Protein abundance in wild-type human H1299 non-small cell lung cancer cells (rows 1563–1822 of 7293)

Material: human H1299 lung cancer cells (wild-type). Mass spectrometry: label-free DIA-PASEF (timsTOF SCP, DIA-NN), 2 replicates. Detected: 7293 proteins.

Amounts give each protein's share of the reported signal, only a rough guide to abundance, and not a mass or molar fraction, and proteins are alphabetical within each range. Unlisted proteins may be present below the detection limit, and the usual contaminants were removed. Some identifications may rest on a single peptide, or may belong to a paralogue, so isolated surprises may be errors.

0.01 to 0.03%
Gene name,Protein id,Protein name
ACADSB,P45954,"Short/branched chain specific acyl-CoA dehydrogenase, mitochondrial"
ACAP2,Q15057,"Arf-GAP with coiled-coil, ANK repeat and PH domain-containing protein 2"
ACSF3,Q4G176,"Malonate--CoA ligase ACSF3, mitochondrial"
ACY1,Q03154,Aminoacylase-1
ADA,P00813,Adenosine deaminase
ADISSP,Q9GZN8,Adipose-secreted signaling protein
ALDH1B1,P30837,"Aldehyde dehydrogenase X, mitochondrial"
ALDH6A1,Q02252,"Methylmalonate-semialdehyde/malonate-semialdehyde dehydrogenase [acylating], mitochondrial"
AMPD2,Q01433,AMP deaminase 2
AP3D1,O14617,AP-3 complex subunit delta-1
AP3M2,P53677,AP-3 complex subunit mu-2
APOBR,Q0VD83,Apolipoprotein B receptor
APOE,P02649,Apolipoprotein E
APPL1,Q9UKG1,DCC-interacting protein 13-alpha
ARL2,P36404,ADP-ribosylation factor-like protein 2
ARL2BP,Q9Y2Y0,ADP-ribosylation factor-like protein 2-binding protein
ARPC1A,Q92747,Actin-related protein 2/3 complex subunit 1A
ASF1A,Q9Y294,Histone chaperone ASF1A
ASPH,Q12797,Aspartyl/asparaginyl beta-hydroxylase
ATG7,O95352,Ubiquitin-like modifier-activating enzyme ATG7
ATP2B1,P20020,Plasma membrane calcium-transporting ATPase 1
ATP6V1E1,P36543,V-type proton ATPase subunit E 1
ATXN10,Q9UBB4,Ataxin-10
BCS1L,Q9Y276,Mitochondrial chaperone BCS1
BMP2K,Q9NSY1,BMP-2-inducible protein kinase
CBFB,Q13951,Core-binding factor subunit beta
CCDC25,Q86WR0,Coiled-coil domain-containing protein 25
CD2AP,Q9Y5K6,CD2-associated protein
CDC123,O75794,Translation initiation factor eIF2 assembly protein
CDK6,Q00534,Cyclin-dependent kinase 6
CFL2,Q9Y281,Cofilin-2
CHDH,Q8NE62,"Choline dehydrogenase, mitochondrial"
CHID1,Q9BWS9,Chitinase domain-containing protein 1
CHMP2A,O43633,Charged multivesicular body protein 2a
CHMP4A,Q9BY43,Charged multivesicular body protein 4a
CKS1B,P61024,Cyclin-dependent kinases regulatory subunit 1
CLPP,Q16740,"ATP-dependent Clp protease proteolytic subunit, mitochondrial"
CLUH,O75153,Clustered mitochondria protein homolog
CMBL,Q96DG6,Carboxymethylenebutenolidase homolog
CNP,P09543,"2',3'-cyclic-nucleotide 3'-phosphodiesterase"
CNTN1,Q12860,Contactin-1
COASY,Q13057,Bifunctional coenzyme A synthase
COG5,Q9UP83,Conserved oligomeric Golgi complex subunit 5
COPS7B,Q9H9Q2,COP9 signalosome complex subunit 7b
COPS8,Q99627,COP9 signalosome complex subunit 8
CORO7,P57737,Coronin-7
CPSF6,Q16630,Cleavage and polyadenylation specificity factor subunit 6
CPT2,P23786,"Carnitine O-palmitoyltransferase 2, mitochondrial"
CSNK2B,P67870,Casein kinase II subunit beta
CTNNA2,P26232,Catenin alpha-2
CUL2,Q13617,Cullin-2
CUL4B,Q13620,Cullin-4B
CYC1,P08574,"Cytochrome c1, heme protein, mitochondrial"
CYP51A1,Q16850,Lanosterol 14-alpha demethylase
DCUN1D1,Q96GG9,DCN1-like protein 1
DCXR,Q7Z4W1,L-xylulose reductase
DDX21,Q9NR30,Nucleolar RNA helicase 2
DGLUCY,Q7Z3D6,"D-glutamate cyclase, mitochondrial"
DGUOK,Q16854,"Deoxyguanosine kinase, mitochondrial"
DHX36,Q9H2U1,ATP-dependent DNA/RNA helicase DHX36
DLAT,P10515,"Dihydrolipoyllysine-residue acetyltransferase component of pyruvate dehydrogenase complex, mitochondrial"
DNAJB11,Q9UBS4,DnaJ homolog subfamily B member 11
DNAJC19,Q96DA6,Mitochondrial import inner membrane translocase subunit TIM14
DNAJC3,Q13217,DnaJ homolog subfamily C member 3
DNM1,Q05193,Dynamin-1
DRG1,Q9Y295,Developmentally-regulated GTP-binding protein 1
DRG2,P55039,Developmentally-regulated GTP-binding protein 2
DUT,P33316,"Deoxyuridine 5'-triphosphate nucleotidohydrolase, mitochondrial"
EEF1E1,O43324,Eukaryotic translation elongation factor 1 epsilon-1
EHD2,Q9NZN4,EH domain-containing protein 2
EIF4A2,Q14240,Eukaryotic initiation factor 4A-II
ELAC2,Q9BQ52,Zinc phosphodiesterase ELAC protein 2
ELOA,Q14241,Elongin-A
ELOVL1,Q9BW60,Very long chain fatty acid elongase 1
EMC1,Q8N766,ER membrane protein complex subunit 1
EMC2,Q15006,ER membrane protein complex subunit 2
ENOSF1,Q7L5Y1,Mitochondrial enolase superfamily member 1
EPHA7,Q15375,Ephrin type-A receptor 7
EPHB2,P29323,Ephrin type-B receptor 2
ERGIC1,Q969X5,Endoplasmic reticulum-Golgi intermediate compartment protein 1
ERLIN1,O75477,Erlin-1
EXOC2,Q96KP1,Exocyst complex component 2
EXTL3,O43909,Exostosin-like 3
FAM50A,Q14320,Protein FAM50A
FBL,P22087,rRNA 2'-O-methyltransferase fibrillarin
FMNL2,Q96PY5,Formin-like protein 2
FTH1,P02794,Ferritin heavy chain
GABARAP,O95166,Gamma-aminobutyric acid receptor-associated protein
GAK,O14976,Cyclin-G-associated kinase
GALK1,P51570,Galactokinase
GBE1,Q04446,"1,4-alpha-glucan-branching enzyme"
GIPC1,O14908,PDZ domain-containing protein GIPC1
GLG1,Q92896,Golgi apparatus protein 1
GMPR,P36959,GMP reductase 1
GNAL,P38405,Guanine nucleotide-binding protein G(olf) subunit alpha
GNPDA2,Q8TDQ7,Glucosamine-6-phosphate deaminase 2
GORASP2,Q9H8Y8,Golgi reassembly-stacking protein 2
GYS1,P13807,"Glycogen [starch] synthase, muscle"
HASPIN,Q8TF76,Serine/threonine-protein kinase haspin
HDHD5,Q9BXW7,Haloacid dehalogenase-like hydrolase domain-containing 5
HMGA2,P52926,High mobility group protein HMGI-C
HMOX2,P30519,Heme oxygenase 2
HNRNPL,P14866,Heterogeneous nuclear ribonucleoprotein L
HOOK3,Q86VS8,Protein Hook homolog 3
HP1BP3,Q5SSJ5,Heterochromatin protein 1-binding protein 3
HS1BP3,Q53T59,HCLS1-binding protein 3
HSPBP1,Q9NZL4,Hsp70-binding protein 1
HTRA2,O43464,"Serine protease HTRA2, mitochondrial"
IDH2,P48735,"Isocitrate dehydrogenase [NADP], mitochondrial"
IPO4,Q8TEX9,Importin-4
IRAK2,O43187,Interleukin-1 receptor-associated kinase-like 2
ITGB5,P18084,Integrin beta-5
ITPR3,Q14573,"Inositol 1,4,5-trisphosphate-gated calcium channel ITPR3"
IWS1,Q96ST2,Protein IWS1 homolog
JPT2,Q9H910,Jupiter microtubule associated homolog 2
JUP,P14923,Junction plakoglobin
KPNA3,O00505,Importin subunit alpha-4
KPNA4,O00629,Importin subunit alpha-3
L2HGDH,Q9H9P8,"L-2-hydroxyglutarate dehydrogenase, mitochondrial"
LACTB,P83111,"Serine beta-lactamase-like protein LACTB, mitochondrial"
LCLAT1,Q6UWP7,Lysocardiolipin acyltransferase 1
LIN28A,Q9H9Z2,Protein lin-28 homolog A
LPCAT1,Q8NF37,Lysophosphatidylcholine acyltransferase 1
LSG1,Q9H089,Large subunit GTPase 1 homolog
LSM12,Q3MHD2,Protein LSM12
LZTFL1,Q9NQ48,Leucine zipper transcription factor-like protein 1
MAGT1,Q9H0U3,Dolichyl-diphosphooligosaccharide--protein glycosyltransferase subunit MAGT1
MAN1A2,O60476,"Mannosyl-oligosaccharide 1,2-alpha-mannosidase IB"
MARK3,P27448,MAP/microtubule affinity-regulating kinase 3
METAP2,P50579,Methionine aminopeptidase 2
MFN2,O95140,Mitofusin-2
MMP14,P50281,Matrix metalloproteinase-14
MOB1B,Q7L9L4,MOB kinase activator 1B
MPC2,O95563,Mitochondrial pyruvate carrier 2
MRI1,Q9BV20,Methylthioribose-1-phosphate isomerase
MRPL11,Q9Y3B7,Large ribosomal subunit protein uL11m
MRPL13,Q9BYD1,Large ribosomal subunit protein uL13m
MRPL15,Q9P015,Large ribosomal subunit protein uL15m
MRPL16,Q9NX20,Large ribosomal subunit protein uL16m
MRPL37,Q9BZE1,Large ribosomal subunit protein mL37
MRPS12,O15235,Small ribosomal subunit protein uS12m
MRPS23,Q9Y3D9,Small ribosomal subunit protein mS23
MRPS5,P82675,Small ribosomal subunit protein uS5m
MRPS9,P82933,Small ribosomal subunit protein uS9m
MTX1,Q13505,Metaxin-1
MVD,P53602,Diphosphomevalonate decarboxylase
MYG1,Q9HB07,MYG1 exonuclease
NAP1L1,P55209,Nucleosome assembly protein 1-like 1
NAV1,Q8NEY1,Neuron navigator 1
NCOA1,Q15788,Nuclear receptor coactivator 1
NDUFS7,O75251,"NADH dehydrogenase [ubiquinone] iron-sulfur protein 7, mitochondrial"
NENF,Q9UMX5,Neudesin
NFS1,Q9Y697,Cysteine desulfurase
NHERF1,O14745,Na(+)/H(+) exchange regulatory cofactor NHE-RF1
NME3,Q13232,Nucleoside diphosphate kinase 3
NT5C2,P49902,Cytosolic purine 5'-nucleotidase
NUDCD1,Q96RS6,NudC domain-containing protein 1
NUDT1,P36639,Oxidized purine nucleoside triphosphate hydrolase
NUP43,Q8NFH3,Nucleoporin Nup43
OGFR,Q9NZT2,Opioid growth factor receptor
OSBPL8,Q9BZF1,Oxysterol-binding protein-related protein 8
OXA1L,Q15070,Mitochondrial inner membrane protein OXA1L
P3H1,Q32P28,Prolyl 3-hydroxylase 1
PAK4,O96013,Serine/threonine-protein kinase PAK 4
PAPSS2,O95340,Bifunctional 3'-phosphoadenosine 5'-phosphosulfate synthase 2
PEPD,P12955,Xaa-Pro dipeptidase
PFDN1,O60925,Prefoldin subunit 1
PFDN4,Q9NQP4,Prefoldin subunit 4
PIP4K2C,Q8TBX8,Phosphatidylinositol 5-phosphate 4-kinase type-2 gamma
PIPSL,A2A3N6,Putative PIP5K1A and PSMD4-like protein
PON2,Q15165,Serum paraoxonase/arylesterase 2
PPCS,Q9HAB8,Phosphopantothenate--cysteine ligase
PPID,Q08752,Peptidyl-prolyl cis-trans isomerase D
PPOX,P50336,Protoporphyrinogen oxidase
PPP2R5D,Q14738,Serine/threonine-protein phosphatase 2A 56 kDa regulatory subunit delta isoform
PREB,Q9HCU5,Guanine nucleotide-exchange factor SEC12
PRPF19,Q9UMS4,Pre-mRNA-processing factor 19
PRPS2,P11908,Ribose-phosphate pyrophosphokinase 2
PRPSAP1,Q14558,Phosphoribosyl pyrophosphate synthase-associated protein 1
PRRC2C,Q9Y520,Protein PRRC2C
PSMD9,O00233,26S proteasome non-ATPase regulatory subunit 9
PUS7,Q96PZ0,Pseudouridylate synthase 7 homolog
PYM1,Q9BRP8,Partner of Y14 and mago
RAB18,Q9NP72,Ras-related protein Rab-18
RAB3GAP1,Q15042,Rab3 GTPase-activating protein catalytic subunit
RAB8A,P61006,Ras-related protein Rab-8A
RALA,P11233,Ras-related protein Ral-A
RALB,P11234,Ras-related protein Ral-B
RBM4B,Q9BQ04,RNA-binding protein 4B
RCC1L,Q96I51,RCC1-like G exchanging factor-like protein
RDH13,Q8NBN7,Retinol dehydrogenase 13
RO60,P10155,RNA-binding protein RO60
RPL26L1,Q9UNX3,Ribosomal protein uL24-like
RPRD1B,Q9NQG5,Regulation of nuclear pre-mRNA domain-containing protein 1B
SAMM50,Q9Y512,Sorting and assembly machinery component 50 homolog
SAR1B,Q9Y6B6,Small COPII coat GTPase SAR1B
SCO2,O43819,"Protein SCO2 homolog, mitochondrial"
SCP2,P22307,Sterol carrier protein 2
SEC23B,Q15437,Protein transport protein Sec23B
SEC62,Q99442,Translocation protein SEC62
SF3B1,O75533,Splicing factor 3B subunit 1
SF3B2,Q13435,Splicing factor 3B subunit 2
SFN,P31947,14-3-3 protein sigma
SIPA1L1,O43166,Signal-induced proliferation-associated 1-like protein 1
SLC26A6,Q9BXS9,Solute carrier family 26 member 6
SLC30A7,Q8NEW0,Zinc transporter 7
SLC4A2,P04920,Anion exchange protein 2
SLC7A1,P30825,High affinity cationic amino acid transporter 1
SMS,P52788,Spermine synthase
SNAP23,O00161,Synaptosomal-associated protein 23
SNRPF,P62306,Small nuclear ribonucleoprotein F
SNRPN,P63162,Small nuclear ribonucleoprotein-associated protein N
SNX9,Q9Y5X1,Sorting nexin-9
SRRT,Q9BXP5,Serrate RNA effector molecule homolog
SRSF9,Q13242,Serine/arginine-rich splicing factor 9
SSU72,Q9NP77,RNA polymerase II subunit A C-terminal domain phosphatase SSU72
STK4,Q13043,Serine/threonine-protein kinase 4
STUB1,Q9UNE7,E3 ubiquitin-protein ligase CHIP
STXBP3,O00186,Syntaxin-binding protein 3
SUMO2,P61956,Small ubiquitin-related modifier 2
TAF15,Q92804,TATA-binding protein-associated factor 2N
TARDBP,Q13148,TAR DNA-binding protein 43
TARS2,Q9BW92,"Threonine--tRNA ligase, mitochondrial"
TES,Q9UGI8,Testin
TFB2M,Q9H5Q4,"Dimethyladenosine transferase 2, mitochondrial"
THRAP3,Q9Y2W1,Thyroid hormone receptor-associated protein 3
TIMM13,Q9Y5L4,Mitochondrial import inner membrane translocase subunit Tim13
TM9SF3,Q9HD45,Transmembrane 9 superfamily member 3
TMCO1,Q9UM00,Calcium load-activated calcium channel
TMEM30A,Q9NV96,Cell cycle control protein 50A
TMOD3,Q9NYL9,Tropomodulin-3
TNPO2,O14787,Transportin-2
TNPO3,Q9Y5L0,Transportin-3
TOM1L2,Q6ZVM7,TOM1-like protein 2
TOP2A,P11388,DNA topoisomerase 2-alpha
TRIP12,Q14669,E3 ubiquitin-protein ligase TRIP12
TRIP6,Q15654,Thyroid receptor-interacting protein 6
TRIR,Q9BQ61,Telomerase RNA component interacting RNase
TRMT6,Q9UJA5,tRNA (adenine(58)-N(1))-methyltransferase non-catalytic subunit TRM6
TSC22D1,Q15714,TSC22 domain family protein 1
TSG101,Q99816,Tumor susceptibility gene 101 protein
TSPYL5,Q86VY4,Testis-specific Y-encoded-like protein 5
TXNDC12,O95881,Thioredoxin domain-containing protein 12
UAP1L1,Q3KQV9,UDP-N-acetylhexosamine pyrophosphorylase-like protein 1
UBA3,Q8TBC4,NEDD8-activating enzyme E1 catalytic subunit
UBE2O,Q9C0C9,(E3-independent) E2 ubiquitin-conjugating enzyme
UBE2V2,Q15819,Ubiquitin-conjugating enzyme E2 variant 2
UBE3C,Q15386,Ubiquitin-protein ligase E3C
UBFD1,O14562,Ubiquitin domain-containing protein UBFD1
UBR4,Q5T4S7,E3 ubiquitin-protein ligase UBR4
UFC1,Q9Y3C8,Ubiquitin-fold modifier-conjugating enzyme 1
VPS28,Q9UK41,Vacuolar protein sorting-associated protein 28 homolog
VPS45,Q9NRW7,Vacuolar protein sorting-associated protein 45
VPS4B,O75351,Vacuolar protein sorting-associated protein 4B
WBP2,Q969T9,WW domain-binding protein 2
WDR46,O15213,WD repeat-containing protein 46
XPO7,Q9UIA9,Exportin-7
YAP1,P46937,Transcriptional coactivator YAP1
YES1,P07947,Tyrosine-protein kinase Yes
YIPF6,Q96EC8,Protein YIPF6